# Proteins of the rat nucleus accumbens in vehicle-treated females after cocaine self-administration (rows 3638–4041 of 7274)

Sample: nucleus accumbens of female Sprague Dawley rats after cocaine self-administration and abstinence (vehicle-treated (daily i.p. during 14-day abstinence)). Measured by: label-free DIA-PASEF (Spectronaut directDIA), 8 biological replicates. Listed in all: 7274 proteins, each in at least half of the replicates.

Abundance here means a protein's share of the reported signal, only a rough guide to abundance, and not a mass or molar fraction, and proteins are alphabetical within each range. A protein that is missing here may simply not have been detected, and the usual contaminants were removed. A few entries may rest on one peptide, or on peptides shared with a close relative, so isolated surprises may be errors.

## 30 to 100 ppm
{"symbol": "Aamp", "name": "Angio-associated, migratory cell protein"}
{"symbol": "Aarsd1", "name": "Alanyl-tRNA editing protein Aarsd1"}
{"symbol": "Abcb1a", "name": "ATP binding cassette subfamily B member 1A"}
{"symbol": "Abcc8", "name": "ATP-binding cassette sub-family C member 8"}
{"symbol": "Abcf2", "name": "ATP binding cassette subfamily F member 2"}
{"symbol": "Abhd3", "name": "Abhydrolase domain containing 3, phospholipase"}
{"symbol": "Abl2", "name": "Tyrosine-protein kinase"}
{"symbol": "Abraxas2", "name": "Abraxas 2, BRISC complex subunit"}
{"symbol": "Ace", "name": "Angiotensin-converting enzyme"}
{"symbol": "Acox1", "name": "Acyl-coenzyme A oxidase"}
{"symbol": "Acsf3", "name": "Acyl-CoA synthetase family member 3"}
{"symbol": "Actn3", "name": "Actinin alpha 3"}
{"symbol": "Adamts10", "name": "ADAM metallopeptidase with thrombospondin type 1 motif, 10"}
{"symbol": "Afg3l1", "name": "AFG3 (ATPase family gene 3)-like 1"}
{"symbol": "Ago2", "name": "Protein argonaute-2"}
{"symbol": "Agpat4", "name": "1-acyl-sn-glycerol-3-phosphate acyltransferase delta"}
{"symbol": "Agpat5", "name": "1-acylglycerol-3-phosphate O-acyltransferase 5"}
{"symbol": "Agps", "name": "Alkyldihydroxyacetonephosphate synthase, peroxisomal"}
{"symbol": "Agt", "name": "Angiotensinogen"}
{"symbol": "Ahnak", "name": "AHNAK nucleoprotein"}
{"symbol": "Aimp1", "name": "Aminoacyl tRNA synthetase complex-interacting multifunctional protein 1"}
{"symbol": "Akt1s1", "name": "AKT1 substrate 1"}
{"symbol": "Alad", "name": "Delta-aminolevulinic acid dehydratase"}
{"symbol": "Amfr", "name": "Autocrine motility factor receptor"}
{"symbol": "Anpep", "name": "Aminopeptidase N"}
{"symbol": "Anxa1", "name": "Annexin A1"}
{"symbol": "Apool2", "name": "MICOS complex subunit"}
{"symbol": "Appl2", "name": "DCC-interacting protein 13-beta"}
{"symbol": "Aqp1", "name": "Aquaporin-1"}
{"symbol": "Arf2", "name": "ADP-ribosylation factor 2"}
{"symbol": "Arg2", "name": "Arginase-2, mitochondrial"}
{"symbol": "Arhgef11", "name": "Rho guanine nucleotide exchange factor 11"}
{"symbol": "Arl1", "name": "ADP-ribosylation factor-like protein 1"}
{"symbol": "Arl6ip1", "name": "ADP-ribosylation factor like GTPase 6 interacting protein 1"}
{"symbol": "Arl8a", "name": "ADP-ribosylation factor like GTPase 8A"}
{"symbol": "Armc6", "name": "Armadillo repeat containing 6"}
{"symbol": "Armc8", "name": "Armadillo repeat-containing protein 8"}
{"symbol": "Arsa", "name": "Arylsulfatase A"}
{"symbol": "Asic1", "name": "Acid-sensing ion channel 1"}
{"symbol": "Atox1", "name": "Copper transport protein ATOX1"}
{"symbol": "Atxn2", "name": "Ataxin 2"}
{"symbol": "B3gat3", "name": "Galactosylgalactosylxylosylprotein 3-beta-glucuronosyltransferase"}
{"symbol": "Bcap31", "name": "B-cell receptor-associated protein"}
{"symbol": "Bclaf1", "name": "Mitochondrial fission regulator 2"}
{"symbol": "Bin3", "name": "Bridging integrator 3"}
{"symbol": "Brox", "name": "BRO1 domain-containing protein BROX"}
{"symbol": "C1h19orf12", "name": "Similar to CG3740-PA"}
{"symbol": "C1qb", "name": "Complement C1q subcomponent subunit B"}
{"symbol": "C7h12orf75", "name": "Overexpressed in colon carcinoma 1 protein homolog"}
{"symbol": "C9h2orf72", "name": "RIKEN cDNA 2810459M11 gene"}
{"symbol": "C9orf72", "name": "Guanine nucleotide exchange factor C9orf72 homolog"}
{"symbol": "Cab39l", "name": "Calcium binding protein 39-like"}
{"symbol": "Cartpt", "name": "Cocaine- and amphetamine-regulated transcript protein"}
{"symbol": "Castor2", "name": "Cytosolic arginine sensor for mTORC1 subunit 2"}
{"symbol": "Cbln1", "name": "Cerebellin-1"}
{"symbol": "Ccar1", "name": "Cell division cycle and apoptosis regulator 1"}
{"symbol": "Ccdc127", "name": "Coiled-coil domain-containing protein 127"}
{"symbol": "Cd38", "name": "ADP-ribosyl cyclase/cyclic ADP-ribose hydrolase 1"}
{"symbol": "Cd44", "name": "CD44 antigen"}
{"symbol": "Cdc16", "name": "Cell division cycle 16"}
{"symbol": "Cdc37l1", "name": "Hsp90 co-chaperone Cdc37-like 1"}
{"symbol": "Cdkl5", "name": "Cyclin-dependent kinase-like 5"}
{"symbol": "Celf5", "name": "CUGBP, Elav-like family member 5"}
{"symbol": "Cers1", "name": "Ceramide synthase 1"}
{"symbol": "Chd4", "name": "DNA helicase"}
{"symbol": "Cherp", "name": "Calcium homeostasis endoplasmic reticulum protein"}
{"symbol": "Chmp3", "name": "Charged multivesicular body protein 3"}
{"symbol": "Chmp7", "name": "Charged multivesicular body protein 7"}
{"symbol": "Chrm1", "name": "Muscarinic acetylcholine receptor M1"}
{"symbol": "Cit", "name": "Citron rho-interacting kinase"}
{"symbol": "Clcn3", "name": "H(+)/Cl(-) exchange transporter 3"}
{"symbol": "Clptm1l", "name": "Lipid scramblase CLPTM1L"}
{"symbol": "Clstn3", "name": "Calsyntenin-3"}
{"symbol": "Cmtm4", "name": "CKLF-like MARVEL transmembrane domain containing 4"}
{"symbol": "Cntnap4", "name": "Contactin associated protein family member 4"}
{"symbol": "Col1a1", "name": "Collagen alpha-1(I) chain"}
{"symbol": "Commd2", "name": "COMM domain containing 2"}
{"symbol": "Commd3", "name": "COMM domain-containing protein 3"}
{"symbol": "Cope", "name": "Coatomer subunit epsilon"}
{"symbol": "Cplx1", "name": "Complexin-1"}
{"symbol": "Cpm", "name": "Carboxypeptidase M"}
{"symbol": "Cpsf7", "name": "Cleavage and polyadenylation specificity factor subunit 7"}
{"symbol": "Cr1l", "name": "Complement component receptor 1-like protein"}
{"symbol": "Crat", "name": "Carnitine O-acetyltransferase"}
{"symbol": "Crkl", "name": "Crk-like protein"}
{"symbol": "Cryab", "name": "Alpha-crystallin B chain"}
{"symbol": "Csmd1", "name": "CUB and Sushi multiple domains 1"}
{"symbol": "Ctdsp2", "name": "protein-serine/threonine phosphatase"}
{"symbol": "Ctsl", "name": "Procathepsin L"}
{"symbol": "Ctss", "name": "Cathepsin S"}
{"symbol": "Cttnbp2nl", "name": "CTTNBP2 N-terminal like"}
{"symbol": "Cul1", "name": "Cullin 1"}
{"symbol": "Cuta", "name": "Protein CutA"}
{"symbol": "Cwc22", "name": "Pre-mRNA-splicing factor CWC22 homolog"}
{"symbol": "Cys1", "name": "Cystin 1"}
{"symbol": "Dbndd1", "name": "Dysbindin domain-containing protein 1"}
{"symbol": "Dcaf1", "name": "DDB1 and CUL4 associated factor 1"}
{"symbol": "Dcc", "name": "Netrin receptor DCC"}
{"symbol": "Ddhd1", "name": "DDHD domain containing 1"}
{"symbol": "Decr2", "name": "Peroxisomal 2,4-dienoyl-CoA reductase [(3E)-enoyl-CoA-producing]"}
{"symbol": "Dhodh", "name": "Dihydroorotate dehydrogenase (quinone), mitochondrial"}
{"symbol": "Diablol1", "name": "Direct IAP-binding protein with low pI"}
{"symbol": "Dmac2l", "name": "ATP synthase subunit s, mitochondrial"}
{"symbol": "Dmxl1", "name": "Dmx-like 1"}
{"symbol": "Doc2a", "name": "Double C2-like domain-containing protein alpha"}
{"symbol": "Dusp15", "name": "Dual specificity protein phosphatase 15"}
{"symbol": "Dyrk1a", "name": "Dual specificity tyrosine-phosphorylation-regulated kinase 1A"}
{"symbol": "Ebp", "name": "3-beta-hydroxysteroid-Delta(8),Delta(7)-isomerase"}
{"symbol": "Ecel1", "name": "Endothelin converting enzyme-like 1"}
{"symbol": "Ecpas", "name": "Ecm29 proteasome adaptor and scaffold"}
{"symbol": "Ecsit", "name": "Evolutionarily conserved signaling intermediate in Toll pathway, mitochondrial"}
{"symbol": "Ehbp1", "name": "EH domain binding protein 1"}
{"symbol": "Eif2a", "name": "Eukaryotic translation initiation factor 2A"}
{"symbol": "Eif3f", "name": "Eukaryotic translation initiation factor 3 subunit F"}
{"symbol": "Eif4g3", "name": "Eukaryotic translation initiation factor 4 gamma, 3"}
{"symbol": "Eif5b", "name": "Eukaryotic translation initiation factor 5B"}
{"symbol": "Emc1", "name": "ER membrane protein complex subunit 1"}
{"symbol": "Emc10", "name": "ER membrane protein complex subunit 10"}
{"symbol": "Eml6", "name": "EMAP like 6"}
{"symbol": "Eno3", "name": "Beta-enolase"}
{"symbol": "ENSRNOG00000064207", "name": "Ig-like domain-containing protein"}
{"symbol": "ENSRNOG00000064589", "name": "Ig lambda-2 chain C region"}
{"symbol": "ENSRNOG00000066236", "name": "Uncharacterized protein"}
{"symbol": "Eny2", "name": "Transcription and mRNA export factor ENY2"}
{"symbol": "Epha7", "name": "Ephrin type-A receptor 7"}
{"symbol": "Erbin", "name": "Erbb2 interacting protein"}
{"symbol": "Esyt2", "name": "Extended synaptotagmin 2"}
{"symbol": "Exoc3", "name": "Exocyst complex component 3"}
{"symbol": "Exoc5", "name": "Exocyst complex component 5"}
{"symbol": "Exoc6", "name": "Exocyst complex component 6"}
{"symbol": "Exoc6b", "name": "Exocyst complex component"}
{"symbol": "Exosc1", "name": "Exosome component 1"}
{"symbol": "Fam120a", "name": "Family with sequence similarity 120A"}
{"symbol": "Fat3", "name": "Protocadherin Fat 3"}
{"symbol": "Fbl", "name": "rRNA 2'-O-methyltransferase fibrillarin"}
{"symbol": "Fdx1", "name": "Adrenodoxin, mitochondrial"}
{"symbol": "Fgf2", "name": "Fibroblast growth factor 2"}
{"symbol": "Fgfr1op2", "name": "FGFR1 oncogene partner 2 homolog"}
{"symbol": "Fmn2", "name": "Formin 2"}
{"symbol": "Fmnl2", "name": "Formin-like 2"}
{"symbol": "Frmd4a", "name": "FERM domain containing 4A"}
{"symbol": "Frmd4b", "name": "FERM domain containing 4B"}
{"symbol": "Frs3", "name": "Fibroblast growth factor receptor substrate 3"}
{"symbol": "Gab1", "name": "GRB2-associated binding protein 1"}
{"symbol": "Gabarapl1", "name": "Gamma-aminobutyric acid receptor-associated protein-like 1"}
{"symbol": "Gabra4", "name": "Gamma-aminobutyric acid receptor subunit alpha-4"}
{"symbol": "Gca", "name": "Grancalcin"}
{"symbol": "Gclm", "name": "Glutamate--cysteine ligase regulatory subunit"}
{"symbol": "Gde1", "name": "Glycerophosphodiester phosphodiesterase 1"}
{"symbol": "Get1", "name": "Guided entry of tail-anchored proteins factor 1"}
{"symbol": "Gfer", "name": "FAD-linked sulfhydryl oxidase ALR"}
{"symbol": "Gigyf2", "name": "GRB10 interacting GYF protein 2"}
{"symbol": "Gipc1", "name": "PDZ domain-containing protein GIPC1"}
{"symbol": "Glb1", "name": "Beta-galactosidase"}
{"symbol": "Gldc", "name": "Glycine cleavage system P protein"}
{"symbol": "Glod4", "name": "Glyoxalase domain-containing protein 4"}
{"symbol": "Gpkow", "name": "G-patch domain and KOW motifs-containing protein"}
{"symbol": "Grm1", "name": "Metabotropic glutamate receptor 1"}
{"symbol": "Gsdmd", "name": "Gasdermin D"}
{"symbol": "Gsta6", "name": "Glutathione S-transferase A6"}
{"symbol": "Gstk1", "name": "Glutathione S-transferase kappa 1"}
{"symbol": "Gtf3c1", "name": "General transcription factor 3C polypeptide 1"}
{"symbol": "Hcn3", "name": "Potassium/sodium hyperpolarization-activated cyclic nucleotide-gated channel 3"}
{"symbol": "Hddc3", "name": "Guanosine-3',5'-bis(diphosphate) 3'-pyrophosphohydrolase MESH1"}
{"symbol": "Hdgfl2", "name": "Hepatoma-derived growth factor-related protein 2"}
{"symbol": "Hectd1", "name": "E3 ubiquitin-protein ligase"}
{"symbol": "Hif1an", "name": "Hypoxia inducible factor 1 subunit alpha inhibitor"}
{"symbol": "Hnrnph2", "name": "Heterogeneous nuclear ribonucleoprotein H2"}
{"symbol": "Homer2", "name": "Homer protein homolog 2"}
{"symbol": "Hsd17b8", "name": "(3R)-3-hydroxyacyl-CoA dehydrogenase"}
{"symbol": "Hspd1l1", "name": "60 kDa heat shock protein, mitochondrial"}
{"symbol": "Hycc1", "name": "Hyccin PI4KA lipid kinase complex subunit 1"}
{"symbol": "Inf2", "name": "Inverted formin 2"}
{"symbol": "Inpp5k", "name": "Inositol polyphosphate-5-phosphatase K"}
{"symbol": "Ipcef1", "name": "Interactor protein for cytohesin exchange factors 1"}
{"symbol": "Itm2b", "name": "Integral membrane protein 2B"}
{"symbol": "Itm2c", "name": "Integral membrane protein 2C"}
{"symbol": "Jagn1", "name": "Protein jagunal homolog 1"}
{"symbol": "Jph3", "name": "Junctophilin"}
{"symbol": "Jup", "name": "Junction plakoglobin"}
{"symbol": "Kcna6", "name": "Potassium voltage-gated channel subfamily A member 6"}
{"symbol": "Kcnip2", "name": "A-type potassium channel modulatory protein KCNIP2"}
{"symbol": "Kctd8", "name": "Potassium channel tetramerization domain containing 8"}
{"symbol": "Kiaa1671", "name": "RIKEN cDNA 2900026A02 gene"}
{"symbol": "Kit", "name": "Mast/stem cell growth factor receptor"}
{"symbol": "Krt18", "name": "Keratin, type I cytoskeletal 18"}
{"symbol": "Kxd1", "name": "KxDL motif-containing protein 1"}
{"symbol": "Lamp2", "name": "Lysosome-associated membrane glycoprotein 2"}
{"symbol": "Lamtor3", "name": "Ragulator complex protein LAMTOR3"}
{"symbol": "Lias", "name": "Lipoyl synthase, mitochondrial"}
{"symbol": "Lman2", "name": "Lectin, mannose-binding 2"}
{"symbol": "Lnpep", "name": "Leucyl-cystinyl aminopeptidase"}
{"symbol": "LOC134480898", "name": "Glyceraldehyde-3-phosphate dehydrogenase"}
{"symbol": "Lpcat1", "name": "Lysophosphatidylcholine acyltransferase 1"}
{"symbol": "Lpcat3", "name": "Lysophospholipid acyltransferase 5"}
{"symbol": "Lpcat4", "name": "Lysophosphatidylcholine acyltransferase 4"}
{"symbol": "Lrrc40", "name": "Leucine rich repeat containing 40"}
{"symbol": "Lsm4", "name": "LSM4 homolog, U6 small nuclear RNA and mRNA degradation associated"}
{"symbol": "Lsm5", "name": "U6 snRNA-associated Sm-like protein LSm5"}
{"symbol": "Luc7l3", "name": "Luc7-like protein"}
{"symbol": "Lysmd1", "name": "LysM and putative peptidoglycan-binding domain-containing protein 1"}
{"symbol": "Lysmd2", "name": "LysM and putative peptidoglycan-binding domain-containing protein 2"}
{"symbol": "Macroh2a2", "name": "Core histone macro-H2A"}
{"symbol": "Map2k2", "name": "Dual specificity mitogen-activated protein kinase kinase 2"}
{"symbol": "Mb21d2", "name": "Mab-21 domain containing 2"}
{"symbol": "Mbnl1", "name": "Muscleblind-like protein 1"}
{"symbol": "Mboat7", "name": "Lysophospholipid acyltransferase 7"}
{"symbol": "Men1", "name": "Menin"}
{"symbol": "Mest", "name": "Mesoderm-specific transcript homolog protein"}
{"symbol": "Mfn1", "name": "Mitofusin-1"}
{"symbol": "Micu1", "name": "Calcium uptake protein 1, mitochondrial"}
{"symbol": "Mipep", "name": "Mitochondrial intermediate peptidase"}
{"symbol": "Mms19", "name": "MMS19 nucleotide excision repair protein"}
{"symbol": "Mrpl37", "name": "Large ribosomal subunit protein mL37"}
{"symbol": "Mrpl4", "name": "Large ribosomal subunit protein uL4m"}
{"symbol": "Mrpl51", "name": "Large ribosomal subunit protein mL51"}
{"symbol": "Mrps18b", "name": "Small ribosomal subunit protein mS40"}
{"symbol": "Mrps5", "name": "Small ribosomal subunit protein uS5m"}
{"symbol": "Mrrf", "name": "Ribosome-recycling factor, mitochondrial"}
{"symbol": "Msi2", "name": "Musashi RNA-binding protein 2"}
{"symbol": "Mta1", "name": "Metastasis associated 1"}
{"symbol": "Mta2", "name": "Metastasis associated 1 family, member 2"}
{"symbol": "Mtmr1", "name": "phosphatidylinositol-3,5-bisphosphate 3-phosphatase"}
{"symbol": "Mtmr7", "name": "Myotubularin related protein 7"}
{"symbol": "Mtrfr", "name": "Mitochondrial translation release factor in rescue"}
{"symbol": "Mtx3", "name": "Metaxin"}
{"symbol": "Mvb12b", "name": "Multivesicular body subunit 12B"}
{"symbol": "Naga", "name": "Alpha-N-acetylgalactosaminidase"}
{"symbol": "Nanp", "name": "N-acylneuraminate-9-phosphatase"}
{"symbol": "Ncor1", "name": "Nuclear receptor corepressor 1"}
{"symbol": "Ndufaf1", "name": "Complex I intermediate-associated protein 30, mitochondrial"}
{"symbol": "Nek7", "name": "Serine/threonine-protein kinase Nek7"}
{"symbol": "Nhlrc3", "name": "NHL repeat containing 3"}
{"symbol": "Nhsl2", "name": "NHS-like 2"}
{"symbol": "Nol3", "name": "Nucleolar protein 3"}
{"symbol": "Nop58", "name": "Nucleolar protein 58"}
{"symbol": "Npc2", "name": "NPC intracellular cholesterol transporter 2"}
{"symbol": "Npdc1", "name": "Neural proliferation, differentiation and control, 1"}
{"symbol": "Nrcam", "name": "Neuronal cell adhesion molecule"}
{"symbol": "Nt5c3a", "name": "5'-nucleotidase"}
{"symbol": "Ntmt1", "name": "N-terminal Xaa-Pro-Lys N-methyltransferase 1"}
{"symbol": "Ntng1", "name": "Netrin G1"}
{"symbol": "Ntrk2", "name": "BDNF/NT-3 growth factors receptor"}
{"symbol": "Nudcd2", "name": "NudC domain-containing protein 2"}
{"symbol": "Numb", "name": "Protein numb homolog"}
{"symbol": "Nup107", "name": "Nuclear pore complex protein"}
{"symbol": "Nup133", "name": "Nucleoporin 133"}
{"symbol": "Nup37", "name": "Nucleoporin 37"}
{"symbol": "Nyap2", "name": "Neuronal tyrosine-phosphorylated phosphoinositide-3-kinase adaptor 2"}
{"symbol": "Olfm3", "name": "Noelin-3"}
{"symbol": "Osbp2", "name": "Oxysterol-binding protein"}
{"symbol": "Otud6b", "name": "ubiquitinyl hydrolase 1"}
{"symbol": "Pabpc1l2b", "name": "RRM domain-containing protein"}
{"symbol": "Pcdh19", "name": "Protocadherin 19"}
{"symbol": "Pcdh7", "name": "Protocadherin 7"}
{"symbol": "Pcsk1n", "name": "ProSAAS"}
{"symbol": "Pex14", "name": "Peroxisomal membrane protein PEX14"}
{"symbol": "Pgap1", "name": "GPI inositol-deacylase"}
{"symbol": "Phax", "name": "Phosphorylated adapter RNA export protein"}
{"symbol": "Pik3c3", "name": "Phosphatidylinositol 3-kinase catalytic subunit type 3"}
{"symbol": "Pik3ca", "name": "Phosphatidylinositol 4,5-bisphosphate 3-kinase catalytic subunit alpha isoform"}
{"symbol": "Pik3r1", "name": "Phosphatidylinositol 3-kinase regulatory subunit alpha"}
{"symbol": "Pik3r4", "name": "Phosphoinositide 3-kinase regulatory subunit 4"}
{"symbol": "Pip4k2c", "name": "Phosphatidylinositol 5-phosphate 4-kinase type-2 gamma"}
{"symbol": "Plppr2", "name": "Phospholipid phosphatase-related protein type 2"}
{"symbol": "Plxna3", "name": "Plexin-A3"}
{"symbol": "Ppcs", "name": "Phosphopantothenoylcysteine synthetase"}
{"symbol": "Ppil2", "name": "Peptidylprolyl isomerase like 2"}
{"symbol": "Ppip5k2", "name": "Inositol hexakisphosphate and diphosphoinositol-pentakisphosphate kinase"}
{"symbol": "Ppox", "name": "Amine oxidase"}
{"symbol": "Ppp4r3a", "name": "SMEK homolog 1"}
{"symbol": "Pptc7", "name": "Protein phosphatase"}
{"symbol": "Prkg1", "name": "cGMP-dependent protein kinase"}
{"symbol": "Prmt3", "name": "Protein arginine N-methyltransferase 3"}
{"symbol": "Prp4k", "name": "Serine/threonine-protein kinase PRP4 homolog"}
{"symbol": "Prpf31", "name": "U4/U6 small nuclear ribonucleoprotein Prp31"}
{"symbol": "Prpf40a", "name": "Pre-mRNA processing factor 40 homolog A"}
{"symbol": "Prrt1", "name": "Proline-rich transmembrane protein 1"}
{"symbol": "Psme2", "name": "Proteasome activator complex subunit 2"}
{"symbol": "Ptges2", "name": "Prostaglandin E synthase 2"}
{"symbol": "Ptprj", "name": "protein-tyrosine-phosphatase"}
{"symbol": "Rab8b", "name": "Ras-related protein Rab-8B"}
{"symbol": "Rap2c", "name": "Ras-related protein Rap-2"}
{"symbol": "Rbbp7", "name": "RB binding protein 4, chromatin remodeling factor"}
{"symbol": "Rbm17", "name": "Splicing factor 45"}
{"symbol": "Rcan3", "name": "RCAN family member 3"}
{"symbol": "Reep3", "name": "Receptor expression-enhancing protein"}
{"symbol": "Rer1", "name": "Protein RER1"}
{"symbol": "Rgs14", "name": "Regulator of G-protein signaling 14"}
{"symbol": "Rgs7bp", "name": "Regulator of G-protein signaling 7-binding protein"}
{"symbol": "Rgs8", "name": "Regulator of G-protein signaling 8"}
{"symbol": "Rhot2", "name": "Mitochondrial Rho GTPase 2"}
{"symbol": "Ripor1", "name": "Rho family-interacting cell polarization regulator 1"}
{"symbol": "Rmc1", "name": "Regulator of MON1-CCZ1"}
{"symbol": "Rock1", "name": "Rho-associated protein kinase 1"}
{"symbol": "Rpe", "name": "Ribulose-phosphate 3-epimerase"}
{"symbol": "Rpl10", "name": "Large ribosomal subunit protein uL16"}
{"symbol": "Rpl37a", "name": "Large ribosomal subunit protein eL43"}
{"symbol": "Rprd1a", "name": "Regulation of nuclear pre-mRNA domain-containing protein"}
{"symbol": "Rps29", "name": "Small ribosomal subunit protein uS14"}
{"symbol": "RragB", "name": "Ras-related GTP-binding protein"}
{"symbol": "Rusf1", "name": "RUS family member 1"}
{"symbol": "Rwdd1", "name": "RWD domain-containing protein 1"}
{"symbol": "Samd14", "name": "Sterile alpha motif domain-containing protein 14"}
{"symbol": "Sco1", "name": "Synthesis of cytochrome C oxidase 1"}
{"symbol": "Scrn3", "name": "Secernin 3"}
{"symbol": "Sec14l1", "name": "SEC14-like lipid binding 1"}
{"symbol": "Sec62", "name": "Translocation protein SEC62"}
{"symbol": "Seh1l", "name": "Centrosomal protein 192"}
{"symbol": "Selenow", "name": "Selenoprotein W"}
{"symbol": "Sema7a", "name": "Semaphorin 7A (John Milton Hagen blood group)"}
{"symbol": "Serpina6", "name": "Corticosteroid-binding globulin"}
{"symbol": "Serpinb9", "name": "Serpin family B member 9"}
{"symbol": "Setd3", "name": "Actin-histidine N-methyltransferase"}
{"symbol": "Sf3a1", "name": "Splicing factor 3A subunit 1"}
{"symbol": "Shisa7", "name": "Shisa family member 7"}
{"symbol": "Shisa9", "name": "Shisa family member 9"}
{"symbol": "Shmt1", "name": "Serine hydroxymethyltransferase"}
{"symbol": "Sirt3", "name": "Sirtuin 3"}
{"symbol": "Slc17a8", "name": "Vesicular glutamate transporter 3"}
{"symbol": "Slc24a2", "name": "Sodium/potassium/calcium exchanger 2"}
{"symbol": "Slc25a5-ps9", "name": "ADP/ATP translocase"}
{"symbol": "Slc45a2", "name": "Solute carrier family 45, member 2"}
{"symbol": "Slc6a7", "name": "Sodium-dependent proline transporter"}
{"symbol": "Slc9a1", "name": "Sodium/hydrogen exchanger 1"}
{"symbol": "Slc9a7", "name": "Sodium/hydrogen exchanger"}
{"symbol": "Slitrk2", "name": "SLIT and NTRK-like family, member 2"}
{"symbol": "Slitrk4", "name": "SLIT and NTRK-like family, member 4"}
{"symbol": "Smad3", "name": "Mothers against decapentaplegic homolog 3"}
{"symbol": "Smarca2", "name": "SWI/SNF related, matrix associated, actin dependent regulator of chromatin, subfamily a, member 2"}
{"symbol": "Smarca5", "name": "SWI/SNF related, matrix associated, actin dependent regulator of chromatin, subfamily a, member 5"}
{"symbol": "Smc3", "name": "Structural maintenance of chromosomes protein"}
{"symbol": "Snrpb2", "name": "Small nuclear ribonucleoprotein polypeptide B2"}
{"symbol": "Snx17", "name": "Sorting nexin-17"}
{"symbol": "Snx30", "name": "Sorting nexin-30"}
{"symbol": "Spag5", "name": "Sperm associated antigen 5"}
{"symbol": "Spart", "name": "Spartin"}
{"symbol": "Specc1", "name": "Sperm antigen with calponin homology and coiled-coil domains 1"}
{"symbol": "Specc1l", "name": "Cytospin-A"}
{"symbol": "Spmip6", "name": "Similar to testes development-related NYD-SP22 isoform 1"}
{"symbol": "Sqor", "name": "Sulfide quinone oxidoreductase"}
{"symbol": "Srp14", "name": "Signal recognition particle 14 kDa protein"}
{"symbol": "Srsf10", "name": "Serine and arginine rich splicing factor 10"}
{"symbol": "Srsf9", "name": "Serine/arginine-rich splicing factor 9"}
{"symbol": "Srxn1", "name": "Sulfiredoxin 1"}
{"symbol": "Ssbp1", "name": "Single-stranded DNA-binding protein, mitochondrial"}
{"symbol": "Ssr1", "name": "Translocon-associated protein subunit alpha"}
{"symbol": "Stam2", "name": "Signal transducing adapter molecule 2"}
{"symbol": "Stk11", "name": "Serine/threonine-protein kinase STK11"}
{"symbol": "Strbp", "name": "Spermatid perinuclear RNA-binding protein"}
{"symbol": "Stt3b", "name": "dolichyl-diphosphooligosaccharide--protein glycotransferase"}
{"symbol": "Stx3", "name": "Syntaxin-3"}
{"symbol": "Stx4", "name": "Syntaxin-4"}
{"symbol": "Sugp2", "name": "SURP and G patch domain containing 2"}
{"symbol": "Svip", "name": "Small VCP/p97-interacting protein"}
{"symbol": "Sybu", "name": "Syntabulin"}
{"symbol": "Syne1", "name": "Spectrin repeat containing nuclear envelope protein 1"}
{"symbol": "Syt11", "name": "Synaptotagmin-11"}
{"symbol": "Syt17", "name": "Synaptotagmin-17"}
{"symbol": "Tax1bp3", "name": "Tax1 binding protein 3"}
{"symbol": "Tbl1x", "name": "Transducin (beta)-like 1 X-linked"}
{"symbol": "Tcerg1", "name": "Transcription elongation regulator 1"}
{"symbol": "Tdp2", "name": "Tyrosyl-DNA phosphodiesterase 2"}
{"symbol": "Tex264", "name": "Testis expressed 264"}
{"symbol": "Thumpd1", "name": "THUMP domain containing 1"}
{"symbol": "Tia1", "name": "TIA1 cytotoxic granule-associated RNA binding protein"}
{"symbol": "Timm13", "name": "Mitochondrial import inner membrane translocase subunit Tim13"}
{"symbol": "Timm8b", "name": "Mitochondrial import inner membrane translocase subunit Tim8 B"}
{"symbol": "Tle4", "name": "Transducin-like enhancer protein 4"}
{"symbol": "Tm9sf2", "name": "Transmembrane 9 superfamily member 2"}
{"symbol": "Tmco1", "name": "Calcium load-activated calcium channel"}
{"symbol": "Tmem177", "name": "Transmembrane protein 177"}
{"symbol": "Tmem237", "name": "Transmembrane protein 237"}
{"symbol": "Tnpo2", "name": "Transportin 2"}
{"symbol": "Tnpo3", "name": "Transportin 3"}
{"symbol": "Tor1a", "name": "Torsin-1A"}
{"symbol": "Tor1aip1", "name": "Torsin-1A-interacting protein 1"}
{"symbol": "Tp53i11", "name": "Tumor protein p53-inducible protein 11"}
{"symbol": "Tpcn1", "name": "Two pore calcium channel protein 1"}
{"symbol": "Trappc1", "name": "Trafficking protein particle complex subunit 1"}
{"symbol": "Trim46", "name": "Tripartite motif-containing protein 46"}
{"symbol": "Trmu", "name": "Mitochondrial tRNA-specific 2-thiouridylase 1"}
{"symbol": "Tsc22d2", "name": "TSC22 domain family, member 2"}
{"symbol": "Tspan9", "name": "Tetraspanin"}
{"symbol": "Txndc15", "name": "Thioredoxin domain-containing protein 15"}
{"symbol": "Txnl4a", "name": "Thioredoxin-like protein"}
{"symbol": "Ubl3", "name": "Ubiquitin-like protein 3"}
{"symbol": "Ubl4a", "name": "Ubiquitin-like protein 4A"}
{"symbol": "Ubl5", "name": "Ubiquitin-like protein 5"}
{"symbol": "Ublcp1", "name": "Ubiquitin-like domain-containing CTD phosphatase 1"}
{"symbol": "Uevld", "name": "UEV and lactate/malate dehyrogenase domains"}
{"symbol": "Ufm1", "name": "Ubiquitin-fold modifier 1"}
{"symbol": "Unc5a", "name": "Netrin receptor UNC5"}
{"symbol": "Usp29", "name": "Ubiquitin carboxyl-terminal hydrolase"}
{"symbol": "Usp9y", "name": "ubiquitinyl hydrolase 1"}
{"symbol": "Vps36", "name": "Vacuolar protein-sorting-associated protein 36"}
{"symbol": "Vps4a", "name": "Vacuolar protein sorting-associated protein 4A"}
{"symbol": "Vps53", "name": "Vacuolar protein sorting-associated protein 53 homolog"}
{"symbol": "Wdr20", "name": "WD repeat domain 20"}
{"symbol": "Wdr41", "name": "WD repeat domain 41"}
{"symbol": "Wnk2", "name": "non-specific serine/threonine protein kinase"}
{"symbol": "Xrcc4", "name": "X-ray repair cross complementing 4"}
{"symbol": "Zer1", "name": "Zyg-11 related, cell cycle regulator"}
{"symbol": "Zmat2", "name": "histidine--tRNA ligase"}